Title: PP_4362 HPt domain-containing protein in Pseudomonas putida

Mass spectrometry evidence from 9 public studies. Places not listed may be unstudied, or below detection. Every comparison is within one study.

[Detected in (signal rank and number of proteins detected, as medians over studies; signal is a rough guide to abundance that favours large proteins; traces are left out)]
cultured cells  #1100 of 2100 (6 studies, 740 to 2300)

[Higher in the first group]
Pseudomonas putida KT2440 wild-type cells carrying plasmid pTE518 | 0.5 g/L isoprenol vs glucose | 3.9x (n=2)
Pseudomonas putida KT2440 wild-type cells carrying plasmid pTE518 | 1 g/L isoprenol vs glucose | 4.4x (n=2)
Pseudomonas putida KT2440 wild-type cells carrying plasmid pTE518 | 2 g/L isoprenol vs glucose | 3.6x (n=2)
Pseudomonas putida KT2440 CRISPRi strains engineered for isoprenol production | CRISPRi PP_0368+PP_0751+PP_0812+PP_0815 vs control strain | 3.5x (n=3)
Pseudomonas putida KT2440 CRISPRi strains engineered for isoprenol production | CRISPRi PP_0368+PP_0751+PP_0812 vs control strain | 4.8x (n=3)
Pseudomonas putida KT2440 CRISPRi strains engineered for isoprenol production | CRISPRi PP_0368+PP_0751+PP_0813 vs control strain | 5.8x (n=3)
Pseudomonas putida KT2440 CRISPRi strains engineered for isoprenol production | CRISPRi PP_0368+PP_0812+PP_0814 vs control strain | 4.1x (n=3); this study has 2 more such comparisons
Pseudomonas putida KT2440 cells | 0.5 uM PQQ vs DMSO, start-phase culture | 1.6x (n=4)
Pseudomonas putida KT2440 cells | 50 uM PQQ vs DMSO, start-phase culture | 2.4x (n=4)

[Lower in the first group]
engineered Pseudomonas putida KT2440 strain 2162 cells | gacA deletion vs parent strain | quantified only in parent 2162 (n=4)
engineered Pseudomonas putida KT2440 strain grown in M9 minimal medium | L-malate added to D-alanine vs D-alanine alone | quantified only in alanine (n=3)
Pseudomonas putida KT2440 carrying an empty vector | 1 g/L isoprenol vs no isoprenol | 3.1x (n=4)
Pseudomonas putida KT2440 engineered strain 2595 | 48 h vs 8 h in deepwell plates | 1.7x (n=3)
Pseudomonas putida KT2440 engineered strain 2595 | 48 h vs 8 h in tubes | 6.9x (n=3)
rhamnolipid-producing Pseudomonas putida JAG1 (KT2440 derivative) cells grown in M9 mineral medium | acetate vs glucose as sole carbon source | 1.6x (n=5)